# Arabidopsis thaliana EXL4 – Protein EXORDIUM-like 4

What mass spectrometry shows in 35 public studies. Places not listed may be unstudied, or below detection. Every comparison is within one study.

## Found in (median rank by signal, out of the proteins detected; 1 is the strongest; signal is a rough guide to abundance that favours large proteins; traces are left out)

mature pollen	#500 of 3700 (1 study)
shoot	#810 of 6000 (3 studies, 560 to 2800)
root	#1200 of 5700 (6 studies, 700 to 1400)
cultured cells	#1300 of 5100 (2 studies, 820 to 1900)
leaf	#1500 of 4000 (2 studies, 1100 to 2000)
seedling (Arabidopsis thaliana with Actinacidiphila bryophytorum)	#1200 of 2400 (1 study)
seedling (Arabidopsis thaliana with Actinacidiphila cocklensis)	#1500 of 2400 (1 study)
seed	#2800 of 7800 (1 study)
leaf epidermis (Arabidopsis thaliana with Fusarium graminearum)	#1900 of 3600 (1 study)
seedling	#2400 of 5000 (7 studies, 1300 to 4100)
leaf epidermis	#2200 of 3700 (1 study)
whole plant	#3400 of 6500 (3 studies, 880 to 4800)

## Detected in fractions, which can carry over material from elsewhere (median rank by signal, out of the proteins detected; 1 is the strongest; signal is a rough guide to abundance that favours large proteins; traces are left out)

inflorescence, nuclei-enriched extract	#110 of 3200 (1 study)
pollen, mitochondria	#150 of 880 (1 study)
leaf apoplast, apoplastic fluid (Arabidopsis thaliana with Albugo candida)	#260 of 2000 (1 study)
leaf apoplast, apoplastic fluid (Arabidopsis thaliana with Albugo laibachii)	#260 of 2000 (1 study)
leaf apoplast, apoplastic fluid	#220 of 1400 (2 studies, 190 to 260)
rosette, apoplast	#180 of 820 (1 study)
root, plasma membrane	#860 of 4800 (1 study)

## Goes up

gun1-101 clpc1 double mutant (20 days) vs wild type (11 days), in seedlings of Arabidopsis thaliana Col-0: 2.9× (n=3)
var1-1 mutant vs wild type, under cold stress at 12 °C, in whole Arabidopsis thaliana plants: 6.7× (n=3)
proUBQ10::sfGFP-MfnG (OMY-producing) vs wild type, in shoots of 14-day-old Arabidopsis thaliana seedlings grown on MS Gelzan plates: 1.8× (n=3)
carbon starvation vs control with carbon, in atg5 knockout, in Arabidopsis thaliana plants: quantified only in atg5 carbon starvation (n=4)

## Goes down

phosphate vs phosphate-starved, in Arabidopsis thaliana suspension cell cultures: 2.5× (n=4)
phosphite vs phosphate-starved, in Arabidopsis thaliana suspension cell cultures: 2× (n=4)
proUBQ10::sfGFP-MfnG (OMY-producing) vs wild type, in roots of 14-day-old Arabidopsis thaliana seedlings grown on MS Gelzan plates: 2.6× (n=3)
Cvi-0 vs Col-0, imbibed seeds, monosomal fraction, in seeds of Arabidopsis thaliana accession Cvi-0 vs seeds of Arabidopsis thaliana accession Col-0: 3.5× (n=3)
96 h white light vs 0 h (etiolated), in whole seedlings of Arabidopsis thaliana Col-0 grown 3 days in the dark: 2× (n=3)
nitrogen starvation vs control with nitrogen, in Arabidopsis thaliana Col-0 plants: 5.8× (n=4)
nitrogen starvation vs control with nitrogen, in atg5 knockout, in Arabidopsis thaliana plants: 5.1× (n=4)
nitrogen starvation vs control with nitrogen, in atg7 knockout, in Arabidopsis thaliana plants: 9.9× (n=4)
nitrogen starvation vs control with nitrogen, in atg8 nine-gene mutant, in Arabidopsis thaliana plants: 14× (n=4)

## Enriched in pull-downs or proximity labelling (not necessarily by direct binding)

FUL-GFP pull-down vs control anti-GFP IP without FUL-GFP, in anti-GFP immunoprecipitates from nuclei of inflorescence meristems of Arabidopsis thaliana 35S:AP1-GR ap1 cal plants: quantified only in IM FUL-GFP IP (n=2)
K48-linked tetraubiquitin pull-down vs monoubiquitin, in pull-downs from leaves of four-week-old Arabidopsis thaliana plants 24 h after inoculation with Pseudomonas syringae pv. maculicola ES4326: 2.1× (n=3)
AtGRP7 RNA bait pull-down vs empty beads, in AtGRP7 RNA-bait pull-downs from nuclear protein extract of Arabidopsis thaliana seedlings vs empty-bead pull-downs from nuclear protein extract of Arabidopsis thaliana seedlings: 9.4× (n=4)
pri-miR159a stem-loop RNA pull-down vs empty beads, in streptavidin bead pull-downs of nucleoplasmic extracts from aerial parts of 14-day-old Arabidopsis thaliana Col-0 plants: 7.7× (n=4)